Proteome of human A549 lung carcinoma cells (heavy SILAC channel, no T cells) (1 to 363 of 3275)

A549 is a human lung adenocarcinoma cell line. Here the cells were fully labelled with heavy lysine and arginine, moved to medium-label medium for four hours without T cells, then lysed and mixed with unlabelled T cell lysate. Reading the heavy channel alone recovers the tumor cells' own proteins that were made before the medium switch.

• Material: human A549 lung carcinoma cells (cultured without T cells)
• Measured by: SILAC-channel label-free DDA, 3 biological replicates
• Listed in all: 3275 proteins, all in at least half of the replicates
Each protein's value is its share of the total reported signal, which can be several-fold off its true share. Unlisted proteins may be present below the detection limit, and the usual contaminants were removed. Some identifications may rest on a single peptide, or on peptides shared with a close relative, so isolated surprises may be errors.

• ACTB [P60709] [3.4%]
• KRT18 [P05783] [2.7%]
• ALDH1A1 [P00352] [2.5%]
• PLEC [Q15149] [1.8%]
• VIM [P08670] [1.6%]
• HSPD1 [P10809] [1.4%]
• ACTN4 [O43707] [1.4%]
• FLNA [P21333] [1.3%]
• PKM [P14618] [1.3%]
• ANXA2/ANXA2P2 [P07355] [1.3%]
• GAPDH [P04406] [1.2%]
• HSPA8 [P11142] [1.1%]
• TKT [P29401] [1.1%]
• ENO1 [P06733] [1%]
• AKR1B10 [O60218] [1%]
• HSP90AA1 [P07900] [1%]
• MYH9 [P35579] [0.94%]
• LMNA [P02545] [0.91%]
• ALDH3A1 [P30838] [0.89%]
• EEF1A1/EEF1A1P5 [P68104] [0.88%]
• TPI1 [P60174] [0.84%]
• FLNB [O75369] [0.78%]
• H2BC21/H2BC3/H2BC17/… [Q16778] [0.72%]
• ALDOA [P04075] [0.69%]
• BASP1 [P80723] [0.66%]
• AHNAK [Q09666] [0.64%]
• HSPA9 [P38646] [0.61%]
• ANXA1 [P04083] [0.61%]
• HNRNPA2B1 [P22626] [0.61%]
• AKR1B1 [P15121] [0.59%]
• PPIA [P62937] [0.58%]
• HSP90AB1 [P08238] [0.55%]
• LDHA [P00338] [0.54%]
• TUBB4B [P68371] [0.54%]
• H4C1 [P62805] [0.52%]
• G6PD [P11413] [0.52%]
• HSPA5 [P11021] [0.51%]
• NPM1 [P06748] [0.51%]
• HSPA1B/HSPA1A [P0DMV9] [0.48%]
• P4HB [P07237] [0.47%]
• SPTAN1 [Q13813] [0.46%]
• HNRNPA1 [P09651] [0.45%]
• PRDX1 [Q06830] [0.45%]
• PGK1 [P00558] [0.45%]
• TUBA1B [P68363] [0.45%]
• LDHB [P07195] [0.44%]
• ATP5F1A [P25705] [0.44%]
• ATP5F1B [P06576] [0.43%]
• GPI [P06744] [0.42%]
• AKR1C3 [P42330] [0.42%]
• HSP90B1 [P14625] [0.42%]
• CLTC [Q00610] [0.38%]
• HSPE1 [P61604] [0.36%]
• CPS1 [P31327] [0.36%]
• PDIA3 [P30101] [0.35%]
• VCP [P55072] [0.34%]
• YWHAE [P62258] [0.33%]
• EEF2 [P13639] [0.33%]
• TGM2 [P21980] [0.33%]
• UCHL1 [P09936] [0.32%]
• NCL [P19338] [0.31%]
• MSN [P26038] [0.3%]
• HNRNPK [P61978] [0.28%]
• SPTBN1 [Q01082] [0.28%]
• PGD [P52209] [0.28%]
• YWHAZ [P63104] [0.28%]
• S100A6 [P06703] [0.27%]
• PTMA [P06454] [0.27%]
• AKR1C1 [Q04828] [0.26%]
• TXN [P10599] [0.26%]
• H2AC14/H2AC12/H2AJ/… [Q99878] [0.26%]
• MDH2 [P40926] [0.25%]
• CSRP1 [P21291] [0.25%]
• UGDH [O60701] [0.25%]
• PFN1 [P07737] [0.25%]
• H1-2 [P16403] [0.25%]
• CFL1 [P23528] [0.23%]
• TPM4 [P67936] [0.23%]
• TUFM [P49411] [0.23%]
• RPLP2 [P05387] [0.23%]
• AGR2 [O95994] [0.22%]
• TALDO1 [P37837] [0.22%]
• TAGLN2 [P37802] [0.22%]
• PPIB [P23284] [0.22%]
• NQO1 [P15559] [0.21%]
• EIF4A1 [P60842] [0.21%]
• ACTC1/ACTA1 [P68032] [0.21%]
• LRPPRC [P42704] [0.21%]
• EEF1D [P29692] [0.2%]
• NME2 [P22392] [0.2%]
• ANXA4 [P09525] [0.2%]
• NONO [Q15233] [0.19%]
• SFPQ [P23246] [0.19%]
• S100A4 [P26447] [0.19%]
• HNRNPU [Q00839] [0.19%]
• SLC3A2 [P08195] [0.19%]
• RRBP1 [Q9P2E9] [0.18%]
• AKR1C2 [P52895] [0.18%]
• CANX [P27824] [0.18%]
• ACLY [P53396] [0.18%]
• YWHAQ [P27348] [0.18%]
• TLN1 [Q9Y490] [0.18%]
• S100A11 [P31949] [0.18%]
• HNRNPA3 [P51991] [0.17%]
• GSTP1 [P09211] [0.17%]
• SERBP1 [Q8NC51] [0.17%]
• SFN [P31947] [0.17%]
• ACTN1 [P12814] [0.17%]
• HNRNPD [Q14103] [0.16%]
• CALR [P27797] [0.16%]
• HNRNPM [P52272] [0.16%]
• STIP1 [P31948] [0.16%]
• RPSA [P08865] [0.16%]
• EIF5A/EIF5AL1 [P63241] [0.16%]
• YWHAG [P61981] [0.16%]
• RPS12 [P25398] [0.15%]
• VDAC1 [P21796] [0.15%]
• AHNAK2 [Q8IVF2] [0.15%]
• PDIA6 [Q15084] [0.15%]
• SLC25A6 [P12236] [0.15%]
• KPNB1 [Q14974] [0.15%]
• PRDX3 [P30048] [0.15%]
• IMMT [Q16891] [0.14%]
• KTN1 [Q86UP2] [0.14%]
• ATP2A2 [P16615] [0.14%]
• PCBP1 [Q15365] [0.14%]
• HNRNPH1 [P31943] [0.14%]
• IQGAP1 [P46940] [0.14%]
• PGAM1 [P18669] [0.14%]
• MYL6 [P60660] [0.14%]
• TXNRD1 [Q16881] [0.14%]
• YWHAB [P31946] [0.13%]
• FKBP4 [Q02790] [0.13%]
• UBA1 [P22314] [0.13%]
• VCL [P18206] [0.13%]
• PSAP [P07602] [0.13%]
• ASPH [Q12797] [0.13%]
• PARK7 [Q99497] [0.12%]
• TUBB [P07437] [0.12%]
• PFKP [Q01813] [0.12%]
• CTSD [P07339] [0.12%]
• RPS3A [P61247] [0.12%]
• LGALS1 [P09382] [0.12%]
• EEF1G [P26641] [0.12%]
• PDIA4 [P13667] [0.12%]
• DHX9 [Q08211] [0.12%]
• CCT3 [P49368] [0.12%]
• RPS27A/UBA52/UBB/… [P62979] [0.12%]
• TMSB4X [P62328] [0.12%]
• HNRNPL [P14866] [0.12%]
• XRCC6 [P12956] [0.12%]
• PRKDC [P78527] [0.12%]
• PHB1 [P35232] [0.12%]
• RPS3 [P23396] [0.12%]
• LASP1 [Q14847] [0.12%]
• PA2G4 [Q9UQ80] [0.12%]
• ITGB1 [P05556] [0.12%]
• EPHX1 [P07099] [0.12%]
• CTTN [Q14247] [0.11%]
• HINT1 [P49773] [0.11%]
• MVP [Q14764] [0.11%]
• CCT2 [P78371] [0.11%]
• TCP1 [P17987] [0.11%]
• RPL4 [P36578] [0.11%]
• EZR [P15311] [0.11%]
• SOD1 [P00441] [0.1%]
• ANXA5 [P08758] [0.1%]
• DYNC1H1 [Q14204] [0.1%]
• SND1 [Q7KZF4] [0.1%]
• CKAP4 [Q07065] [0.1%]
• UQCRC1 [P31930] [0.1%]
• HSPA4 [P34932] [0.1%]
• HNRNPF [P52597] [0.1%]
• RPL6 [Q02878] [0.1%]
• KYNU [Q16719] [0.099%]
• RPLP0/RPLP0P6 [P05388] [0.099%]
• CCT4 [P50991] [0.099%]
• CCT8 [P50990] [0.098%]
• C1QBP [Q07021] [0.097%]
• ILF3 [Q12906] [0.097%]
• HSD17B4 [P51659] [0.097%]
• XRCC5 [P13010] [0.097%]
• PCNA [P12004] [0.096%]
• AHCY [P23526] [0.096%]
• RAN [P62826] [0.095%]
• FASN [P49327] [0.093%]
• PRDX6 [P30041] [0.093%]
• PABPC1 [P11940] [0.093%]
• RPS18 [P62269] [0.093%]
• HNRNPC [P07910] [0.092%]
• LRRC59 [Q96AG4] [0.092%]
• SSB [P05455] [0.092%]
• YBX1 [P67809] [0.091%]
• CAST [P20810] [0.09%]
• ALDH2 [P05091] [0.09%]
• CD44 [P16070] [0.09%]
• GOT2 [P00505] [0.09%]
• MAP1B [P46821] [0.089%]
• EEF1B2 [P24534] [0.089%]
• MATR3 [P43243] [0.089%]
• PPP2R1A [P30153] [0.088%]
• EPRS1 [P07814] [0.088%]
• VDAC2 [P45880] [0.087%]
• CSE1L [P55060] [0.087%]
• S100A10 [P60903] [0.087%]
• UQCRC2 [P22695] [0.086%]
• RPS19 [P39019] [0.086%]
• PTBP1 [P26599] [0.086%]
• RPL15 [P61313] [0.083%]
• DLD [P09622] [0.083%]
• CALU [O43852] [0.082%]
• HMGB1/HMGB1P1 [P09429] [0.082%]
• DDX39B [Q13838] [0.081%]
• ETFA [P13804] [0.081%]
• DDX5 [P17844] [0.081%]
• CCT6A [P40227] [0.081%]
• BLVRB [P30043] [0.08%]
• MICALL2 [Q8IY33] [0.08%, seen in 2 of 3]
• RCN1 [Q15293] [0.079%]
• NME1 [P15531] [0.079%]
• RACK1 [P63244] [0.078%]
• SRSF3 [P84103] [0.078%]
• MUC5AC [P98088] [0.078%]
• RPS17 [P08708] [0.078%]
• ACTG1 [P63261] [0.078%]
• GANAB [Q14697] [0.077%]
• SRSF1 [Q07955] [0.076%]
• TPT1 [P13693] [0.076%]
• RPN1 [P04843] [0.076%]
• RPS21 [P63220] [0.076%]
• RPS4X [P62701] [0.075%]
• CALM3/CALM2/CALM1 [P0DP25] [0.075%]
• MIF [P14174] [0.075%]
• GLUD1 [P00367] [0.074%]
• PRDX5 [P30044] [0.074%]
• CYB5B [O43169] [0.073%]
• PYGB [P11216] [0.073%]
• PEBP1 [P30086] [0.072%]
• PHB2 [Q99623] [0.072%]
• IDH1 [O75874] [0.072%]
• RBMX [P38159] [0.072%]
• EIF4B [P23588] [0.071%]
• RPL5 [P46777] [0.071%]
• G3BP1 [Q13283] [0.071%]
• RPL7 [P18124] [0.069%]
• ANP32A [P39687] [0.069%]
• ETFB [P38117] [0.069%]
• CCT5 [P48643] [0.069%]
• CBR1 [P16152] [0.069%]
• BCAP31 [P51572] [0.068%]
• YBX3 [P16989] [0.068%]
• RPL7A [P62424] [0.068%]
• HADHA [P40939] [0.068%]
• MYOF [Q9NZM1] [0.068%]
• RPL3 [P39023] [0.068%]
• LMNB1 [P20700] [0.067%]
• RPS2 [P15880] [0.067%]
• RPS5 [P46782] [0.067%]
• KHSRP [Q92945] [0.067%]
• MDH1 [P40925] [0.067%]
• GSR [P00390] [0.066%]
• HDGF [P51858] [0.066%]
• GDI2 [P50395] [0.066%]
• PTGR1 [Q14914] [0.066%]
• CTSB [P07858] [0.066%]
• DSTN [P60981] [0.065%]
• H3C15/H3-4/H3-3A/… [Q71DI3] [0.065%]
• IDH3A [P50213] [0.065%]
• FUS [P35637] [0.065%]
• RAB1A [P62820] [0.064%]
• PDLIM1 [O00151] [0.064%]
• TPM1 [P09493] [0.064%]
• ATP5PB [P24539] [0.064%]
• RPL10A [P62906] [0.063%]
• PRKCSH [P14314] [0.063%]
• HSPA2 [P54652] [0.063%]
• SYNCRIP [O60506] [0.063%]
• COX5A [P20674] [0.062%]
• RPLP1 [P05386] [0.061%]
• HSPB1 [P04792] [0.061%]
• HPS5 [Q9UPZ3] [0.061%]
• CLTA [P09496] [0.061%]
• FKBP3 [Q00688] [0.061%]
• EIF4G1 [Q04637] [0.06%]
• TRAP1 [Q12931] [0.06%]
• ACO2 [Q99798] [0.06%]
• CAVIN1 [Q6NZI2] [0.06%]
• TUBB3 [Q13509] [0.06%]
• ECH1 [Q13011] [0.059%]
• RPL12 [P30050] [0.059%]
• PSMD2 [Q13200] [0.059%]
• ATIC [P31939] [0.058%]
• ACADVL [P49748] [0.058%]
• RPS11 [P62280] [0.058%]
• RTN4 [Q9NQC3] [0.058%]
• RPS14 [P62263] [0.058%]
• COX6B1 [P14854] [0.057%]
• EIF3A [Q14152] [0.057%]
• FDXR [P22570] [0.057%]
• RPS25 [P62851] [0.056%]
• HDLBP [Q00341] [0.056%]
• MYL12A/MYL12B [P19105] [0.056%]
• PPA1 [Q15181] [0.056%]
• CAPN2 [P17655] [0.055%]
• AARS1 [P49588] [0.055%]
• TPR [P12270] [0.055%]
• DPYSL2 [Q16555] [0.055%]
• KCNH4 [Q9UQ05] [0.055%]
• NUCB1 [Q02818] [0.055%]
• CRYZ [Q08257] [0.055%]
• MAP4 [P27816] [0.054%]
• RPL18 [Q07020] [0.054%]
• ERP29 [P30040] [0.053%]
• ARF1 [P84077] [0.053%]
• VAPA [Q9P0L0] [0.053%]
• TXNDC5 [Q8NBS9] [0.053%]
• PTGES3 [Q15185] [0.053%]
• RAB10 [P61026] [0.053%]
• SLC25A3 [Q00325] [0.052%]
• HSPH1 [Q92598] [0.052%]
• RPL23 [P62829] [0.052%]
• MTHFD1 [P11586] [0.052%]
• COPB1 [P53618] [0.052%]
• SERPINB1 [P30740] [0.052%]
• PSME1 [Q06323] [0.052%]
• WDR1 [O75083] [0.052%]
• CYCS [P99999] [0.051%]
• RPL8 [P62917] [0.051%]
• AIFM1 [O95831] [0.05%]
• SLC7A5 [Q01650] [0.05%]
• EIF2S3/EIF2S3B [P41091] [0.05%]
• RPS9 [P46781] [0.05%]
• RPL23A [P62750] [0.05%]
• TPM3 [P06753] [0.049%]
• SUMO2 [P61956] [0.049%]
• FUBP1 [Q96AE4] [0.049%]
• NUMA1 [Q14980] [0.049%]
• RPL10 [P27635] [0.049%]
• RPS7 [P62081] [0.048%]
• NUP205 [Q92621] [0.048%]
• ATP5PD [O75947] [0.048%]
• ACAT1 [P24752] [0.048%]
• RNH1 [P13489] [0.048%]
• DNAJA1 [P31689] [0.048%]
• RAB11FIP1 [Q6WKZ4] [0.048%]
• KIF5B [P33176] [0.048%]
• ILF2 [Q12905] [0.048%]
• CPLX2 [Q6PUV4] [0.047%]
• AGGF1 [Q8N302] [0.047%, seen in 2 of 3]
• AKR1A1 [P14550] [0.046%]
• CAP1 [Q01518] [0.046%]
• PSMA1 [P25786] [0.046%]
• UQCRFS1/UQCRFS1P1 [P47985] [0.046%]
• NPEPPS [P55786] [0.046%]
• MT-CO2 [P00403] [0.046%]
• EIF4A3 [P38919] [0.045%]
• HSD17B10 [Q99714] [0.045%]
• CCT7 [Q99832] [0.045%]
• CHCHD3 [Q9NX63] [0.045%]
• H3-7 [Q5TEC6] [0.045%]
• ACTR3 [P61158] [0.045%]
• TRIM28 [Q13263] [0.045%]
• RDX [P35241] [0.045%]

Several aldehyde dehydrogenases and aldo-keto reductases (ALDH1A1, ALDH3A1, AKR1B10, AKR1C3, AKR1B1) rank among the most abundant proteins. These are NRF2 target genes, and A549 carries a KEAP1 defect that keeps NRF2 constitutively active.